== SD26038p (Sat), Drosophila melanogaster ==

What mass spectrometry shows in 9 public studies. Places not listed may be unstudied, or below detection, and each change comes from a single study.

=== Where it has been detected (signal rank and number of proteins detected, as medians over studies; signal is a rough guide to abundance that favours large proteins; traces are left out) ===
- larva [#2000 of 5100 (2 studies, 1800 to 2100)]
- prepupa [#2300 of 6900 (1 study)]
- S2R+ cells [#1900 of 4200 (1 study)]
- head [#3400 of 5800 (2 studies, 3300 to 3500)]

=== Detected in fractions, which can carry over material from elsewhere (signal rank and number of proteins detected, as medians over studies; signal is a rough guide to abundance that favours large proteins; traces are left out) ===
- L2-4 cells, cytoplasm [#520 of 3300 (1 study)]
- L2-4 cells, membranes [#620 of 3900 (1 study)]

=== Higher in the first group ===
- salm knockdown vs wild type — indirect flight muscles of adult Drosophila melanogaster — 1.9x (n=2)
- RpS3 heterozygous mutant vs wild type — wing imaginal discs of third-instar larvae of Drosophila melanogaster — 2.5x (n=3)

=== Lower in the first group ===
- P. entomophila infection (16 h) vs uninfected — dissected guts of adult female Drosophila melanogaster — 1.9x (n=5)
- Fl(2)d knockdown vs lacZ control knockdown — Drosophila S2R+ cells — 1.7x (n=4)